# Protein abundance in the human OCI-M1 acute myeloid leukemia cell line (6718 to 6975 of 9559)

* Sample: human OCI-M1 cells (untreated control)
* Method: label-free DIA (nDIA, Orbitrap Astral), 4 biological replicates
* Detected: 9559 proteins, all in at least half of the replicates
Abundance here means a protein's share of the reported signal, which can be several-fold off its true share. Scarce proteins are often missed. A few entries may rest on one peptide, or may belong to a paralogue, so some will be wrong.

Rank,Symbol,Protein name,Abundance (ppm),Detected in
6718,CCND3,G1/S-specific cyclin-D3,7.7,4/4
6719,PROSER1,Proline and serine-rich protein 1,7.7,4/4
6720,SDHAF4,"Succinate dehydrogenase assembly factor 4, mitochondrial",7.6,4/4
6721,PHF19,PHD finger protein 19,7.6,4/4
6722,CACTIN,Splicing factor Cactin,7.6,4/4
6723,PEDS1,Plasmanylethanolamine desaturase 1,7.6,4/4
6724,HIP1R,Huntingtin-interacting protein 1-related protein,7.6,4/4
6725,RHEBL1,GTPase RhebL1,7.6,4/4
6726,ZNF813,Zinc finger protein 813,7.6,4/4
6727,UQCC5,Ubiquinol-cytochrome c reductase complex assembly factor 5,7.6,4/4
6728,ATF6B,Cyclic AMP-dependent transcription factor ATF-6 beta,7.6,4/4
6729,CCDC77,Coiled-coil domain-containing protein 77,7.6,4/4
6730,FAM32A,Protein FAM32A,7.6,4/4
6731,INTS6L,Integrator complex subunit 6-like,7.6,4/4
6732,RBBP8,DNA endonuclease RBBP8,7.6,4/4
6733,SLC12A6,Solute carrier family 12 member 6,7.6,4/4
6734,SECISBP2L,Selenocysteine insertion sequence-binding protein 2-like,7.6,4/4
6735,ZPLD1,Zona pellucida-like domain-containing protein 1,7.6,4/4
6736,DVL3,Segment polarity protein dishevelled homolog DVL-3,7.6,4/4
6737,DOT1L,"Histone-lysine N-methyltransferase, H3 lysine-79 specific",7.6,4/4
6738,LCMT2,tRNA wybutosine-synthesizing protein 4,7.6,4/4
6739,BRMS1,Breast cancer metastasis-suppressor 1,7.6,4/4
6740,GRAMD4,GRAM domain-containing protein 4,7.6,4/4
6741,DENND5B,DENN domain-containing protein 5B,7.6,4/4
6742,SHFL,Shiftless antiviral inhibitor of ribosomal frameshifting protein,7.6,4/4
6743,PTPRG,Receptor-type tyrosine-protein phosphatase gamma,7.6,4/4
6744,MPRIP,Myosin phosphatase Rho-interacting protein,7.6,4/4
6745,KDM8,Bifunctional peptidase and arginyl-hydroxylase JMJD5,7.6,4/4
6746,TMEM231,Transmembrane protein 231,7.6,4/4
6747,COL25A1,Collagen alpha-1(XXV) chain,7.6,4/4
6748,ERCC1,DNA excision repair protein ERCC-1,7.6,4/4
6749,ACD,Adrenocortical dysplasia protein homolog,7.6,4/4
6750,WDTC1,WD and tetratricopeptide repeats protein 1,7.6,4/4
6751,TCF7L2,Transcription factor 7-like 2,7.5,4/4
6752,LIPE,Hormone-sensitive lipase,7.5,4/4
6753,MRPL42,Large ribosomal subunit protein mL42,7.5,4/4
6754,MCM10,Protein MCM10 homolog,7.5,4/4
6755,CCDC32,Coiled-coil domain-containing protein 32,7.5,4/4
6756,SLC26A2,Sulfate transporter,7.5,4/4
6757,ABL1,Tyrosine-protein kinase ABL1,7.5,4/4
6758,C2orf69,Mitochondrial protein C2orf69,7.5,4/4
6759,ELOF1,Transcription elongation factor 1 homolog,7.5,4/4
6760,LHFPL2,LHFPL tetraspan subfamily member 2 protein,7.5,4/4
6761,UMAD1,UBAP1-MVB12-associated (UMA)-domain containing protein 1,7.5,4/4
6762,MBTPS1,Membrane-bound transcription factor site-1 protease,7.5,4/4
6763,PRSS57,Serine protease 57,7.5,4/4
6764,EEF1AKMT4,EEF1A lysine methyltransferase 4,7.5,4/4
6765,AHRR,Aryl hydrocarbon receptor repressor,7.5,4/4
6766,FAM76B,Protein FAM76B,7.5,4/4
6767,NCAM2,Neural cell adhesion molecule 2,7.5,4/4
6768,KLF16,Krueppel-like factor 16,7.5,4/4
6769,AFF1,AF4/FMR2 family member 1,7.5,4/4
6770,MICAL1,[F-actin]-monooxygenase MICAL1,7.5,4/4
6771,GNG2,Guanine nucleotide-binding protein G(I)/G(S)/G(O) subunit gamma-2,7.5,4/4
6772,NEIL2,Endonuclease 8-like 2,7.5,4/4
6773,NAGPA,N-acetylglucosamine-1-phosphodiester alpha-N-acetylglucosaminidase,7.5,4/4
6774,FHIP2B,FHF complex subunit HOOK-interacting protein 2B,7.5,4/4
6775,MAP3K1,Mitogen-activated protein kinase kinase kinase 1,7.5,4/4
6776,ZDHHC6,Palmitoyltransferase ZDHHC6,7.5,4/4
6777,TLE5,TLE family member 5,7.5,4/4
6778,MBNL2,Muscleblind-like protein 2,7.4,4/4
6779,SLC11A2,Natural resistance-associated macrophage protein 2,7.4,4/4
6780,FADS3,Fatty acid desaturase 3,7.4,4/4
6781,CXXC5,CXXC-type zinc finger protein 5,7.4,4/4
6782,GYPC,Glycophorin-C,7.4,4/4
6783,ZC3H8,Zinc finger CCCH domain-containing protein 8,7.4,4/4
6784,UNC119,Protein unc-119 homolog A,7.4,4/4
6785,BNIP3,BCL2/adenovirus E1B 19 kDa protein-interacting protein 3,7.4,4/4
6786,CDC42EP1,Cdc42 effector protein 1,7.4,4/4
6787,TTL,Tubulin--tyrosine ligase,7.4,4/4
6788,VPS41,Vacuolar protein sorting-associated protein 41 homolog,7.4,4/4
6789,SLC1A4,Neutral amino acid transporter A,7.4,4/4
6790,APC,Adenomatous polyposis coli protein,7.4,4/4
6791,RCBTB1,RCC1 and BTB domain-containing protein 1,7.4,4/4
6792,RFX7,DNA-binding protein RFX7,7.4,4/4
6793,P4HA2,Prolyl 4-hydroxylase subunit alpha-2,7.4,4/4
6794,BTBD1,BTB/POZ domain-containing protein 1,7.4,4/4
6795,MAPK9,Mitogen-activated protein kinase 9,7.4,4/4
6796,KANSL3,KAT8 regulatory NSL complex subunit 3,7.3,4/4
6797,SIRPA,Tyrosine-protein phosphatase non-receptor type substrate 1,7.3,4/4
6798,SLAMF6,SLAM family member 6,7.3,4/4
6799,HSH2D,Hematopoietic SH2 domain-containing protein,7.3,4/4
6800,CERS5,Ceramide synthase 5,7.3,4/4
6801,SFT2D1,Vesicle transport protein SFT2A,7.3,4/4
6802,VHL,von Hippel-Lindau disease tumor suppressor,7.3,4/4
6803,MUS81,Structure-specific endonuclease subunit MUS81,7.3,4/4
6804,ING1,Inhibitor of growth protein 1,7.3,4/4
6805,ADGRL3,Adhesion G protein-coupled receptor L3,7.3,4/4
6806,ZCCHC4,rRNA N(6)-adenosine-methyltransferase ZCCHC4,7.3,4/4
6807,ALMS1,Centrosome-associated protein ALMS1,7.3,4/4
6808,ZNF511,Zinc finger protein 511,7.3,4/4
6809,ALDH8A1,2-aminomuconic semialdehyde dehydrogenase,7.3,4/4
6810,FYN,Tyrosine-protein kinase Fyn,7.3,4/4
6811,HAUS7,HAUS augmin-like complex subunit 7,7.3,4/4
6812,CNTLN,Centlein,7.3,4/4
6813,ZNF568,Zinc finger protein 568,7.3,4/4
6814,ZNF444,Zinc finger protein 444,7.3,4/4
6815,CCDC106,Coiled-coil domain-containing protein 106,7.3,4/4
6816,MFSD14A,Hippocampus abundant transcript 1 protein,7.3,4/4
6817,NXT2,NTF2-related export protein 2,7.3,4/4
6818,NFATC4,"Nuclear factor of activated T-cells, cytoplasmic 4",7.3,4/4
6819,USP33,Ubiquitin carboxyl-terminal hydrolase 33,7.3,4/4
6820,FCHSD1,F-BAR and double SH3 domains protein 1,7.3,4/4
6821,TRANK1,TPR and ankyrin repeat-containing protein 1,7.3,4/4
6822,ARHGAP26,Rho GTPase-activating protein 26,7.3,4/4
6823,BIRC5,Baculoviral IAP repeat-containing protein 5,7.2,4/4
6824,MYB,Transcriptional activator Myb,7.2,4/4
6825,CTTNBP2NL,CTTNBP2 N-terminal-like protein,7.2,4/4
6826,CENPO,Centromere protein O,7.2,4/4
6827,CETN3,Centrin-3,7.2,4/4
6828,MFSD5,Molybdate-anion transporter,7.2,4/4
6829,AKAP10,"A-kinase anchor protein 10, mitochondrial",7.2,4/4
6830,ATAT1,Alpha-tubulin N-acetyltransferase 1,7.2,4/4
6831,AP4M1,AP-4 complex subunit mu-1,7.2,4/4
6832,PARD6B,Partitioning defective 6 homolog beta,7.2,4/4
6833,ZNF143,Zinc finger protein 143,7.2,4/4
6834,ABR,Active breakpoint cluster region-related protein,7.2,4/4
6835,NID1,Nidogen-1,7.2,4/4
6836,NAAA,N-acylethanolamine-hydrolyzing acid amidase,7.2,4/4
6837,ZMAT5,Zinc finger matrin-type protein 5,7.2,4/4
6838,CENPL,Centromere protein L,7.2,4/4
6839,HGSNAT,Heparan-alpha-glucosaminide N-acetyltransferase,7.2,4/4
6840,PIK3CD,"Phosphatidylinositol 4,5-bisphosphate 3-kinase catalytic subunit delta isoform",7.2,4/4
6841,ABCD1,ATP-binding cassette sub-family D member 1,7.2,4/4
6842,PLEKHG4,Puratrophin-1,7.2,4/4
6843,PLIN2,Perilipin-2,7.2,4/4
6844,TMEM161A,Transmembrane protein 161A,7.2,4/4
6845,SNRPB,Small nuclear ribonucleoprotein-associated proteins B and B',7.2,4/4
6846,ARFRP1,ADP-ribosylation factor-related protein 1,7.2,4/4
6847,BOLA3,BolA-like protein 3,7.2,4/4
6848,CFD,Complement factor D,7.1,4/4
6849,QSER1,Glutamine and serine-rich protein 1,7.1,4/4
6850,RBM18,Probable RNA-binding protein 18,7.1,4/4
6851,PIK3CG,"Phosphatidylinositol 4,5-bisphosphate 3-kinase catalytic subunit gamma isoform",7.1,4/4
6852,CHD6,Chromodomain-helicase-DNA-binding protein 6,7.1,4/4
6853,SNAPC1,snRNA-activating protein complex subunit 1,7.1,4/4
6854,SERPINI1,Neuroserpin,7.1,4/4
6855,PSMC3IP,Homologous-pairing protein 2 homolog,7.1,4/4
6856,BBLN,Bublin coiled-coil protein,7.1,4/4
6857,SSBP4,Single-stranded DNA-binding protein 4,7.1,4/4
6858,PKN3,Serine/threonine-protein kinase N3,7.1,4/4
6859,TAF1C,TATA box-binding protein-associated factor RNA polymerase I subunit C,7.1,4/4
6860,C18orf21,UPF0711 protein C18orf21,7.1,4/4
6861,EPB41L5,Band 4.1-like protein 5,7.1,4/4
6862,KALRN,Kalirin,7.1,4/4
6863,PKNOX1,Homeobox protein PKNOX1,7.1,4/4
6864,EOGT,EGF domain-specific O-linked N-acetylglucosamine transferase,7.1,4/4
6865,ZFYVE27,Protrudin,7.1,4/4
6866,FKBPL,FK506-binding protein-like,7.1,4/4
6867,BANP,Protein BANP,7.1,4/4
6868,CRYBB1,Beta-crystallin B1,7.1,4/4
6869,SLC27A6,Long-chain fatty acid transport protein 6,7.1,4/4
6870,NAP1L5,Nucleosome assembly protein 1-like 5,7.1,4/4
6871,UBXN8,UBX domain-containing protein 8,7,4/4
6872,ODF2,Outer dense fiber protein 2,7,4/4
6873,LBH,Protein LBH,7,4/4
6874,DNM1,Dynamin-1,7,4/4
6875,SLC40A1,Ferroportin,7,4/4
6876,CRELD1,Protein disulfide isomerase CRELD1,7,4/4
6877,STXBP1,Syntaxin-binding protein 1,7,4/4
6878,CFH,Complement factor H,7,4/4
6879,HPS3,BLOC-2 complex member HPS3,7,4/4
6880,ADAMTSL4,ADAMTS-like protein 4,7,4/4
6881,IRX2,Iroquois-class homeodomain protein IRX-2,7,4/4
6882,KBTBD2,Kelch repeat and BTB domain-containing protein 2,7,4/4
6883,RHOBTB3,Rho-related BTB domain-containing protein 3,7,4/4
6884,KIF18A,Kinesin-like protein KIF18A,7,4/4
6885,FBXO5,F-box only protein 5,7,4/4
6886,UBASH3A,Ubiquitin-associated and SH3 domain-containing protein A,7,4/4
6887,STK35,Serine/threonine-protein kinase 35,7,4/4
6888,ALG12,"Dol-P-Man:Man(7)GlcNAc(2)-PP-Dol alpha-1,6-mannosyltransferase",7,4/4
6889,SNX11,Sorting nexin-11,7,4/4
6890,IGF1R,Insulin-like growth factor 1 receptor,7,4/4
6891,FANCG,Fanconi anemia group G protein,7,4/4
6892,TSTD2,Thiosulfate sulfurtransferase/rhodanese-like domain-containing protein 2,6.9,4/4
6893,RAB28,Ras-related protein Rab-28,6.9,4/4
6894,TMEM259,Membralin,6.9,4/4
6895,GPCPD1,Glycerophosphocholine phosphodiesterase GPCPD1,6.9,4/4
6896,ZHX3,Zinc fingers and homeoboxes protein 3,6.9,4/4
6897,JUNB,Transcription factor JunB,6.9,4/4
6898,VAMP4,Vesicle-associated membrane protein 4,6.9,4/4
6899,GTF2H5,General transcription factor IIH subunit 5,6.9,4/4
6900,HYI,Putative hydroxypyruvate isomerase,6.9,4/4
6901,COQ10A,"Coenzyme Q-binding protein COQ10 homolog A, mitochondrial",6.9,4/4
6902,TEDC1,Tubulin epsilon and delta complex protein 1,6.9,4/4
6903,PCGF2,Polycomb group RING finger protein 2,6.9,4/4
6904,MSRB2,"Methionine-R-sulfoxide reductase B2, mitochondrial",6.9,4/4
6905,AGPAT4,1-acyl-sn-glycerol-3-phosphate acyltransferase delta,6.9,4/4
6906,PEX12,Peroxisome assembly protein 12,6.9,4/4
6907,PGGHG,Protein-glucosylgalactosylhydroxylysine glucosidase,6.9,4/4
6908,CCDC71L,Coiled-coil domain-containing protein 71L,6.8,4/4
6909,KPTN,KICSTOR complex protein kaptin,6.8,4/4
6910,B4GALT3,"Beta-1,4-galactosyltransferase 3",6.8,4/4
6911,CLK4,Dual specificity protein kinase CLK4,6.8,4/4
6912,IFITM1,Interferon-induced transmembrane protein 1,6.8,4/4
6913,NT5C3B,7-methylguanosine phosphate-specific 5'-nucleotidase,6.8,4/4
6914,HEPH,Hephaestin,6.8,4/4
6915,TNFAIP8L1,Tumor necrosis factor alpha-induced protein 8-like protein 1,6.8,4/4
6916,ARL11,ADP-ribosylation factor-like protein 11,6.8,4/4
6917,L3MBTL3,Lethal(3)malignant brain tumor-like protein 3,6.8,4/4
6918,COA8,Cytochrome c oxidase assembly factor 8,6.8,4/4
6919,STARD4,StAR-related lipid transfer protein 4,6.8,4/4
6920,ZNF526,Zinc finger protein 526,6.8,4/4
6921,NDFIP1,NEDD4 family-interacting protein 1,6.8,4/4
6922,ASH1L,Histone-lysine N-methyltransferase ASH1L,6.8,4/4
6923,TXNDC16,Thioredoxin domain-containing protein 16,6.8,4/4
6924,CEP350,Centrosome-associated protein 350,6.8,4/4
6925,AKIRIN2,Akirin-2,6.8,4/4
6926,KXD1,KxDL motif-containing protein 1,6.8,4/4
6927,DDX60L,Probable ATP-dependent RNA helicase DDX60-like,6.8,4/4
6928,MPV17L2,Mpv17-like protein 2,6.8,4/4
6929,SYCE1,Synaptonemal complex central element protein 1,6.8,3/4
6930,GALNT10,Polypeptide N-acetylgalactosaminyltransferase 10,6.8,4/4
6931,PCMTD1,Protein-L-isoaspartate O-methyltransferase domain-containing protein 1,6.8,4/4
6932,GSTA3,Glutathione S-transferase A3,6.8,4/4
6933,ITM2C,Integral membrane protein 2C,6.8,4/4
6934,STIM2,Stromal interaction molecule 2,6.8,4/4
6935,PTPRD,Receptor-type tyrosine-protein phosphatase delta,6.8,4/4
6936,ZNF414,Zinc finger protein 414,6.8,4/4
6937,TNRC6C,Trinucleotide repeat-containing gene 6C protein,6.8,4/4
6938,MTIF3,"Translation initiation factor IF-3, mitochondrial",6.8,4/4
6939,PROSER3,Proline and serine-rich protein 3,6.7,4/4
6940,ENOSF1,Mitochondrial enolase superfamily member 1,6.7,4/4
6941,TSKU,Tsukushi,6.7,4/4
6942,NR1H2,Oxysterols receptor LXR-beta,6.7,4/4
6943,PAN3,PAN2-PAN3 deadenylation complex subunit PAN3,6.7,4/4
6944,EEF1AKMT1,EEF1A lysine methyltransferase 1,6.7,4/4
6945,SYBU,Syntabulin,6.7,4/4
6946,VASN,Vasorin,6.7,4/4
6947,GFOD1,Glucose-fructose oxidoreductase domain-containing protein 1,6.7,4/4
6948,PARP16,Protein mono-ADP-ribosyltransferase PARP16,6.7,4/4
6949,MAP7D3,MAP7 domain-containing protein 3,6.7,4/4
6950,ZNF330,Zinc finger protein 330,6.7,4/4
6951,ABRAXAS1,BRCA1-A complex subunit Abraxas 1,6.7,4/4
6952,KIAA1671,Uncharacterized protein KIAA1671,6.7,4/4
6953,ZCCHC17,Zinc finger CCHC domain-containing protein 17,6.7,4/4
6954,ARMC7,Armadillo repeat-containing protein 7,6.7,4/4
6955,LUM,Lumican,6.7,4/4
6956,KDM4F,Probable lysine-specific demethylase 4F,6.7,4/4
6957,PLEKHF1,Pleckstrin homology domain-containing family F member 1,6.7,4/4
6958,PRKAB2,5'-AMP-activated protein kinase subunit beta-2,6.7,4/4
6959,JADE2,E3 ubiquitin-protein ligase Jade-2,6.7,4/4
6960,PWP2,Periodic tryptophan protein 2 homolog,6.7,4/4
6961,TMEM242,Transmembrane protein 242,6.7,4/4
6962,NXT1,NTF2-related export protein 1,6.7,4/4
6963,ABHD13,Protein ABHD13,6.7,4/4
6964,MPP2,MAGUK p55 subfamily member 2,6.7,4/4
6965,FBXL15,F-box/LRR-repeat protein 15,6.6,4/4
6966,CRCP,DNA-directed RNA polymerase III subunit RPC9,6.6,4/4
6967,HOOK2,Protein Hook homolog 2,6.6,4/4
6968,MAF1,Repressor of RNA polymerase III transcription MAF1 homolog,6.6,4/4
6969,MKNK2,MAP kinase-interacting serine/threonine-protein kinase 2,6.6,4/4
6970,CFLAR,CASP8 and FADD-like apoptosis regulator,6.6,4/4
6971,FAM83H,Protein FAM83H,6.6,4/4
6972,GSTT2,Glutathione S-transferase theta-2,6.6,4/4
6973,TRIB3,Tribbles homolog 3,6.6,4/4
6974,AFG1L,AFG1-like ATPase,6.6,4/4
6975,APLF,Aprataxin and PNK-like factor,6.6,4/4